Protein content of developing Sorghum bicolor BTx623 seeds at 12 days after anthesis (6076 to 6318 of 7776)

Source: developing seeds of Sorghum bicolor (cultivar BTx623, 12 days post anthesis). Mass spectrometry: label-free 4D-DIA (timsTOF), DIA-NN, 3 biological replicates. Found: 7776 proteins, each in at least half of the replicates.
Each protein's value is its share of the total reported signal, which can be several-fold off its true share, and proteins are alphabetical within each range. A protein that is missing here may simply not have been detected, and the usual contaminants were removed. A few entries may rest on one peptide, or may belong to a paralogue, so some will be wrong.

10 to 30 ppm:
- COQ3 – Ubiquinone biosynthesis O-methyltransferase, mitochondrial [C5Z4B7]
- LIP1 – Lipoyl synthase, mitochondrial [C5Y9R0]
- MED20 – Mediator of RNA polymerase II transcription subunit 20 [A0A1B6QCS5]
- rpoA – DNA-directed RNA polymerase subunit alpha [A1E9V6]
- Sb04g028260/Sb04g009880 – U1 small nuclear ribonucleoprotein C-2 [C5XYW4]
- SB32H17.8 – glucan endo-1,3-beta-D-glucosidase [Q8W0R0]
- SORBI_3001G030400 – non-specific serine/threonine protein kinase [C5WUX6]
- SORBI_3001G040000 – Large ribosomal subunit protein bL17c [A0A1Z5S4T6]
- SORBI_3001G069800 – Tubulin beta chain [C5WZ25]
- SORBI_3001G095800 – DNA repair protein XRCC4 [C5X199]
- SORBI_3001G098100 – Cyclin-H1-1 [A0A1B6QI68]
- SORBI_3001G102800 – Uncharacterized protein [C5WLY6]
- SORBI_3001G106100 – Uncharacterized protein [A0A1B6QIC2]
- SORBI_3001G158300 – Charged multivesicular body protein 2a [C5WR95]
- SORBI_3001G175700 – Uncharacterized protein [C5WTA4]
- SORBI_3001G193300 – Rab-GAP TBC domain-containing protein [C5WVD1]
- SORBI_3001G230900 – Uncharacterized protein [C5WZH6]
- SORBI_3001G247700 – 3-ketoacyl-CoA synthase [A0A1Z5S770]
- SORBI_3001G254400 – Uncharacterized protein [C5WM97]
- SORBI_3001G270400 – Serine aminopeptidase S33 domain-containing protein [A0A1Z5S7T0]
- SORBI_3001G281900 – ADP-ribosylation factor [C5WQM0]
- SORBI_3001G289600 – BAH domain-containing protein [A0A1B6QLT1]
- SORBI_3001G290200 – Plant intracellular Ras-group-related LRR protein 5 [C5WRD0]
- SORBI_3001G291100 – Tobamovirus multiplication protein 2A [A0A1B6QLV0]
- SORBI_3001G294500 – Phospho-2-dehydro-3-deoxyheptonate aldolase [A0A1B6QMW9]
- SORBI_3001G329300 – Uncharacterized protein [C5WVL3]
- SORBI_3001G331600 – RING-type domain-containing protein [A0A1B6QMF0]
- SORBI_3001G346200 – glucan endo-1,3-beta-D-glucosidase [C5WXK7]
- SORBI_3001G347600 – Protein WEAK CHLOROPLAST MOVEMENT UNDER BLUE LIGHT 1 [C5WXM2]
- SORBI_3001G347901 – Ribosomal protein L37 [A0A1Z5S9G9]
- SORBI_3001G384600 – Endoglucanase [C5X1P0]
- SORBI_3001G385000 – apyrase [C5X1P3]
- SORBI_3001G404000 – glucan endo-1,3-beta-D-glucosidase [C5WNG7]
- SORBI_3001G407200 – SAC domain-containing protein [A0A1B6QNU7]
- SORBI_3001G409100 – Glycosyltransferases [C5WNK7]
- SORBI_3001G418500 – VOC domain-containing protein [C5WPE0]
- SORBI_3001G420500 – RING-type E3 ubiquitin transferase [A0A1Z5SA52]
- SORBI_3001G433100 – Uncharacterized protein [A0A1Z5SAF4]
- SORBI_3001G439800 – Subtilisin-like protease [C5WR08]
- SORBI_3001G441600 – Protein OBERON 3 [C5WRK9]
- SORBI_3001G451000 – Two-component response regulator [C5WSM4]
- SORBI_3001G451700 – Cytochrome P450 [C5WSN1]
- SORBI_3001G469600 – Major facilitator superfamily (MFS) profile domain-containing protein [C5WUN8]
- SORBI_3001G525400 – Malectin-like domain-containing protein [C5X025]
- SORBI_3001G529000 – Uncharacterized protein [A0A1Z5SBS5]
- SORBI_3001G539820 – Expansin-like EG45 domain-containing protein [A0A1Z5SC46]
- SORBI_3001G542100 – Uncharacterized protein [A0A1B6QR67]
- SORBI_3001G543200 – Sphingomyelin phosphodiesterase 4 [A0A1Z5SC25]
- SORBI_3002G021132 – Phytosulfokine [A0A1W0W208]
- SORBI_3002G043100 – histone deacetylase [A0A1W0W2A8]
- SORBI_3002G050400 – Bifunctional inhibitor/plant lipid transfer protein/seed storage helical domain-containing protein [C5XAF8]
- SORBI_3002G051300 – Flavin-containing monooxygenase [A0A1B6Q9B7]
- SORBI_3002G087900 – Protein phosphatase inhibitor 2 [A0A1B6QA05]
- SORBI_3002G090900 – Cytochrome P450 [C5X223]
- SORBI_3002G107000 – FAD-binding PCMH-type domain-containing protein [A0A1B6QAE5]
- SORBI_3002G110800 – S-adenosylmethionine transporter [C5X484]
- SORBI_3002G111400 – HMA domain-containing protein [C5X489]
- SORBI_3002G126200 – Uncharacterized protein [A0A1B6QAV2]
- SORBI_3002G128000 – Sialate O-acetylesterase domain-containing protein [C5X578]
- SORBI_3002G130700 – Cysteine proteinase [C5X5T3]
- SORBI_3002G133000 – Delta(14)-sterol reductase [C5X5W1]
- SORBI_3002G140900 – Pre-mRNA-splicing factor 38 [C5X6Q2]
- SORBI_3002G157300 – Serine/threonine-protein phosphatase [C5X8B4]
- SORBI_3002G158300 – Serine/threonine-protein kinase BSK1-like TPR repeats domain-containing protein [C5X8C2]
- SORBI_3002G189700 – Nucleobase-ascorbate transporter 6 [A0A1B6QC96]
- SORBI_3002G194600 – Vacuolar iron transporter [C5XC44]
- SORBI_3002G207300 – Senescence-associated protein [C5XCZ5]
- SORBI_3002G215800 – Copper transport protein [A0A1B6QCR4]
- SORBI_3002G273900 – DUF8204 domain-containing protein [A0A1B6QDS5]
- SORBI_3002G283300 – non-specific serine/threonine protein kinase [C5X6Z5]
- SORBI_3002G286200 – DUF632 domain-containing protein [C5X722]
- SORBI_3002G295900 – Small ribosomal subunit protein uS15c [C5X8D5]
- SORBI_3002G298100 – DUF6598 domain-containing protein [C5X8F3]
- SORBI_3002G301100 – Mannose-P-dolichol utilization defect 1 protein homolog [A0A1B6QE75]
- SORBI_3002G301800 – Uncharacterized protein [A0A1B6QE64]
- SORBI_3002G330000 – Histone H2A [C5XAT9]
- SORBI_3002G336100 – Cytochrome P450 [C5XBH7]
- SORBI_3002G345400 – Knottins-like domain-containing protein [C5XC94]
- SORBI_3002G348100 – Small ribosomal subunit protein uS15 N-terminal domain-containing protein [C5XCB5]
- SORBI_3002G356600 – ZCW7 [A0A1B6QF85]
- SORBI_3002G381600 – Trehalose 6-phosphate phosphatase [A0A1B6QFN6]
- SORBI_3002G383500 – Uncharacterized protein [C5X2L3]
- SORBI_3003G052800 – DUF3730 domain-containing protein [C5XNG2]
- SORBI_3003G076200 – Uncharacterized protein [A0A1B6Q1W5]
- SORBI_3003G120700 – Glycosyl transferase family 1 domain-containing protein [A0A1B6Q2R5]
- SORBI_3003G195150 – Glyoxylate/succinic semialdehyde reductase 2, chloroplastic [A0A1W0VY42]
- SORBI_3003G221500 – CENP-C [A0A1B6Q4S2]
- SORBI_3003G235100 – 5'-deoxynucleotidase [C5XEK7]
- SORBI_3003G272400 – IST1-like protein [C5XHN0]
- SORBI_3003G288800 – PARP-type domain-containing protein [A0A1W0VZC1]
- SORBI_3003G310200 – Copper transport protein [A0A1B6Q6B8]
- SORBI_3003G330200 – Cupin type-1 domain-containing protein [A0A1W0W031]
- SORBI_3003G331000 – Exostosin GT47 domain-containing protein [C5XN46]
- SORBI_3003G331400 – Uncharacterized protein [C5XN49]
- SORBI_3003G341600 – PRA1 family protein [C5XNX0]
- SORBI_3003G343500 – NADH:ubiquinone reductase (non-electrogenic) [C5XNZ0]
- SORBI_3003G356400 – Uncharacterized protein [A0A1W0W0E8]
- SORBI_3003G356800 – UspA domain-containing protein [C5XPT7]
- SORBI_3003G357800 – SOUL heme-binding protein [A0A1W0W0G3]
- SORBI_3003G363400 – BZIP domain-containing protein [A0A1B6Q731]
- SORBI_3003G368700 – COV1-like protein [C5XQN6]
- SORBI_3003G373500 – 1-phosphatidylinositol-3-phosphate 5-kinase [C5XRB5]
- SORBI_3003G382100 – PHD finger protein ALFIN-LIKE [A0A1B6Q7F5]
- SORBI_3003G398400 – Uncharacterized protein [C5XG50]
- SORBI_3003G408400 – TCP domain-containing protein [C5XGD6]
- SORBI_3003G409200 – CID domain-containing protein [C5XGX1]
- SORBI_3003G422000 – Beta-1,3-glucanase [C5XHS1]
- SORBI_3003G431900 – Uncharacterized protein [A0A1B6Q8B0]
- SORBI_3003G442800 – Pentacotripeptide-repeat region of PRORP domain-containing protein [C5XJD2]
- SORBI_3004G017900 – Uncharacterized protein [C5XT00]
- SORBI_3004G019800 – Protein DETOXIFICATION [A0A1Z5RKQ2]
- SORBI_3004G061800 – rRNA adenine N(6)-methyltransferase [C5XW87]
- SORBI_3004G084300 – Myb-like domain-containing protein [C5XXL5]
- SORBI_3004G102000 – CWF21 domain-containing protein [A0A194YPW1]
- SORBI_3004G149100 – 2-oxoglutarate-dependent dioxygenase DAO [A0A194YPW6]
- SORBI_3004G151000 – DNA repair protein RAD50 [A0A1Z5RNL4]
- SORBI_3004G175700 – Transcriptional coactivator p15 (PC4) C-terminal domain-containing protein [C5XU82]
- SORBI_3004G179400 – Ferrochelatase [A0A1Z5RNG8]
- SORBI_3004G223300 – ADP-ribosylation factor GTPase-activating protein AGD2 [A0A1Z5RP79]
- SORBI_3004G259800 – Glucosamine 6-phosphate N-acetyltransferase [C5XZV5]
- SORBI_3004G261100 – Outer envelope membrane protein 7 [C5XZW4]
- SORBI_3004G263200 – ArsA HSP20-like domain-containing protein [A0A194YRN2]
- SORBI_3004G265600 – Ancillary SecYEG translocon subunit/Cell division coordinator CpoB TPR domain-containing protein [C5Y099]
- SORBI_3004G273400 – Oligopeptide transporter 4 [C5Y0G3]
- SORBI_3004G282900 – SPX domain-containing protein [C5Y0Z6]
- SORBI_3004G295800 – Uncharacterized protein [C5XRY7]
- SORBI_3004G304700 – non-specific serine/threonine protein kinase [C5XSQ1]
- SORBI_3004G320700 – NOT2/NOT3/NOT5 C-terminal domain-containing protein [C5XTP2]
- SORBI_3004G331100 – non-specific serine/threonine protein kinase [C5XUH3]
- SORBI_3004G346100 – Uncharacterized protein [A0A194YT58]
- SORBI_3004G357100 – ARM repeat superfamily protein [A0A194YTB3]
- SORBI_3004G358400 – 1,3-beta-glucan synthase [A0A1Z5RQI0]
- SORBI_3004G359600 – DUF1731 domain-containing protein [A0A194YT70]
- SORBI_3005G013200 – BAH domain-containing protein [C5Y3G9]
- SORBI_3005G018800 – V-type proton ATPase subunit S1/VOA1 transmembrane domain-containing protein [C5Y3M3]
- SORBI_3005G034300 – peptidylprolyl isomerase [C5Y4L0]
- SORBI_3005G074700 – Bifunctional inhibitor/plant lipid transfer protein/seed storage helical domain-containing protein [A0A1B6PQQ4]
- SORBI_3005G184300 – serine--tRNA ligase [C5Y6B8]
- SORBI_3005G186100 – Patatin [Q9XE75]
- SORBI_3005G191600 – Peptidase S26 domain-containing protein [C5Y6I4]
- SORBI_3005G194000 – Glycine-rich domain-containing protein 1 [C5Y6U9]
- SORBI_3006G037700 – CYTH domain-containing protein [A0A1Z5RC01]
- SORBI_3006G067900 – DUF7803 domain-containing protein [C5YFT5]
- SORBI_3006G071628 – Sec23/Sec24 trunk domain-containing protein [A0A109NDB0]
- SORBI_3006G095100 – DUF7781 domain-containing protein [C5Y994]
- SORBI_3006G103200 – Endoplasmic reticulum vesicle transporter C-terminal domain-containing protein [C5Y9R1]
- SORBI_3006G132700 – chitinase [C5YBF1]
- SORBI_3006G138300 – EF-hand domain-containing protein [A0A1B6PLW0]
- SORBI_3006G167700 – Oleosin [C5YDE5]
- SORBI_3006G169800 – Uncharacterized protein [A0A1Z5RF65]
- SORBI_3006G188500 – Mechanosensitive ion channel MscS domain-containing protein [C5YEG8]
- SORBI_3006G193300 – CCAAT-binding factor domain-containing protein [A0A1B6PMT2]
- SORBI_3006G223300 – Uncharacterized protein [C5YG87]
- SORBI_3006G227200 – NAD-dependent epimerase/dehydratase domain-containing protein [A0A1B6PNE4]
- SORBI_3006G261200 – Myb-like domain-containing protein [A0A1B6PNZ9]
- SORBI_3006G263100 – Lunapark zinc ribbon domain-containing protein [A0A1Z5RGK5]
- SORBI_3006G266700 – Protein arginine N-methyltransferase domain-containing protein [C5YAI3]
- SORBI_3006G270000 – Defensin-like protein [C5YAL5]
- SORBI_3007G077900 – PHD-type domain-containing protein [A0A1B6PGA3]
- SORBI_3007G096700 – Pollen Ole e 1 allergen and extensin family protein [C5YJW7]
- SORBI_3007G119600 – AP complex subunit sigma [A0A1B6PHC6]
- SORBI_3007G152600 – Cytochrome P450 [C5YM67]
- SORBI_3008G001200 – RING-type domain-containing protein [A0A1B6PAW2]
- SORBI_3008G003700 – Clathrin heavy chain [A0A1B6PAV5]
- SORBI_3008G022600 – Calcium uniporter protein C-terminal domain-containing protein [A0A1B6PAX4]
- SORBI_3008G050800 – DUF6598 domain-containing protein [C5YSM4]
- SORBI_3008G057100 – Aspartic proteinase Asp1 [A0A1B6PC82]
- SORBI_3008G065600 – Uncharacterized protein [A0A1Z5R522]
- SORBI_3008G077700 – Transcription initiation factor TFIID subunit 8 [C5YTR9]
- SORBI_3008G078300 – HTH La-type RNA-binding domain-containing protein [C5YTS6]
- SORBI_3008G108500 – UBP-type domain-containing protein [A0A1Z5R5Z7]
- SORBI_3008G113700 – Auxin-binding protein 4 [C5YP89]
- SORBI_3008G125100 – Mur ligase central domain-containing protein [C5YPL9]
- SORBI_3008G154400 – Cytochrome P450 [A0A1Z5R6U2]
- SORBI_3008G172100 – 50S ribosomal protein L14, chloroplastic [C5YS26]
- SORBI_3008G192600 – Serine/threonine-protein kinase PRP4 homolog [A0A1B6PF34]
- SORBI_3009G000100 – Histone deacetylase interacting domain-containing protein [A0A1B6P5W7]
- SORBI_3009G028200 – Fe2OG dioxygenase domain-containing protein [C5YZ54]
- SORBI_3009G033900 – Snurportin-1 [A0A1B6P6C2]
- SORBI_3009G034100 – Prokaryotic-type class I peptide chain release factors domain-containing protein [C5YZJ7]
- SORBI_3009G035100 – Thioesterase domain-containing protein [C5YZK8]
- SORBI_3009G048300 – Factor of DNA methylation 1-5/IDN2 domain-containing protein [A0A1Z5R0W3]
- SORBI_3009G063301 – VOC domain-containing protein [A0A1Z5R185]
- SORBI_3009G124600 – Major facilitator superfamily (MFS) profile domain-containing protein [C5YXH2]
- SORBI_3009G139500 – Uncharacterized protein [C5YXW5]
- SORBI_3009G190500 – Calreticulin [C5Z0S1]
- SORBI_3009G192000 – Uncharacterized protein [C5Z0T6]
- SORBI_3009G193300 – mRNA decay factor PAT1 domain-containing protein [C5Z0U7]
- SORBI_3009G219100 – non-specific serine/threonine protein kinase [A0A1B6P9S5]
- SORBI_3009G227000 – DUF1639 domain-containing protein [A0A1B6PAR8]
- SORBI_3009G232400 – Uncharacterized protein [C5YVK0]
- SORBI_3009G249000 – non-specific serine/threonine protein kinase [C5YWJ5]
- SORBI_3010G026700 – Uncharacterized protein [C5Z3F8]
- SORBI_3010G027200 – ATP-dependent Clp protease proteolytic subunit [A0A194YGY8]
- SORBI_3010G044600 – Esterase [C5Z4E2]
- SORBI_3010G045300 – Succinate dehydrogenase assembly factor 4, mitochondrial [C5Z4E8]
- SORBI_3010G088950 – RRM domain-containing protein [A0A1W0VS33]
- SORBI_3010G100000 – U3 small nucleolar ribonucleoprotein protein IMP3 [C5Z7J5]
- SORBI_3010G104100 – RING-type domain-containing protein [A0A1W0VSC2]
- SORBI_3010G105800 – Fungal lipase-like domain-containing protein [C5Z806]
- SORBI_3010G138900 – tRNA(adenine(34)) deaminase [C5Z2D8]
- SORBI_3010G185200 – SPX domain-containing protein [C5Z5N3]
- SORBI_3010G231700 – Uncharacterized protein [A0A1W0VUG1]
- SORBI_3010G257600 – Protein RER1 [C5Z9C2]
- SUT1 – Sucrose transporter 1 [C5WVY0]

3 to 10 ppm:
- SORBI_3001G007000 – Phosphoglycolate phosphatase [A0A1Z5S461]
- SORBI_3001G015100 – Pirin-like protein [A0A1B6QGV2]
- SORBI_3001G134300 – Calcineurin-binding protein cabin-1 MEF2-binding domain-containing protein [A0A1Z5S613]
- SORBI_3001G212600 – Methyltransferase type 11 domain-containing protein [A0A1B6QK47]
- SORBI_3001G297800 – RRM domain-containing protein [C5WSC3]
- SORBI_3001G358500 – Uncharacterized protein [C5WYN7]
- SORBI_3001G408300 – Transmembrane protein 209 [C5WNK1]
- SORBI_3001G438000 – SHSP domain-containing protein [C5WQZ1]
- SORBI_3001G453400 – CCAAT-binding factor domain-containing protein [A0A1B6QPK3]
- SORBI_3001G465500 – Radical SAM core domain-containing protein [C5WTS9]
- SORBI_3001G502700 – WAT1-related protein [C5WXW6]
- SORBI_3001G533300 – Mitochondrial import inner membrane translocase subunit TIM23 [C5X123]
- SORBI_3001G543400 – Phosphoglycerate mutase family protein [C5WNN7]
- SORBI_3002G020400 – Plastid division protein PDV2 [C5X8N6]
- SORBI_3002G263600 – Transcription factor 25 [A0A1W0W5X1]
- SORBI_3002G408900 – Adenylyl cyclase [A0A1B6QG37]
- SORBI_3003G229500 – RING-type domain-containing protein [A0A1B6Q4T6]
- SORBI_3003G272200 – Transcription factor [C5XHM5]
- SORBI_3003G362400 – G10 protein [A0A1B6Q730]
- SORBI_3003G437800 – Uncharacterized protein [A0A1B6Q8F5]
- SORBI_3004G303200 – Cytochrome b561 domain-containing protein [C5XSP4]
- SORBI_3004G317900 – Uncharacterized protein [C5XTL4]
- SORBI_3005G116000 – Bifunctional inhibitor/plant lipid transfer protein/seed storage helical domain-containing protein [A0A1B6PRV0]
- SORBI_3006G013700 – SET domain-containing protein [C5YC42]
- SORBI_3006G051800 – CG-1 domain-containing protein [A0A1Z5RCD5]
- SORBI_3006G096200 – NADP-dependent oxidoreductase domain-containing protein [C5Y9A6]
- SORBI_3006G141500 – Uncharacterized protein [C5YBW9]
- SORBI_3007G216100 – WLM domain-containing protein [C5YJ73]
- SORBI_3007G222600 – FAS1 domain-containing protein [C5YJM3]
- SORBI_3008G016700 – Uncharacterized protein [C5YQM7]
- SORBI_3009G082900 – Pollen allergen Phl p 11 [C5YUU2]
- SORBI_3009G102300 – mannosyl-glycoprotein endo-beta-N-acetylglucosaminidase [A0A1B6P860]
- SORBI_3009G175500 – aralkylamine N-acetyltransferase [A0A1B6P913]
- SORBI_3009G190300 – Ribosome production factor 2 homolog [C5Z0R9]
- SORBI_3009G227201 – Probable purine permease [A0A1Z5R4W2]
- SORBI_3010G013900 – MORF/ORRM1/DAG-like MORF domain-containing protein [C5Z2V3]
- SORBI_3010G170300 – 4-hydroxy-7-methoxy-3-oxo-3,4-dihydro-2H-1,4-benzoxazin-2-yl glucosidebeta-D-glucosidase [C5Z4Q6]
- SORBI_3010G246400 – Xyloglucan endotransglucosylase/hydrolase [C5Z8T2]